# NFS1 – cysteine desulfurase, Felis catus

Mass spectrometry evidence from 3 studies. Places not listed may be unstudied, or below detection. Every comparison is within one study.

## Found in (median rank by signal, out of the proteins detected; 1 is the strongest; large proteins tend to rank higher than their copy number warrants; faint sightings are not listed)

- brain: rank 450 of 1300 (1 study)
- oocytes: rank 880 of 3200 (1 study)
- renal cortex: rank 1700 of 2600 (1 study)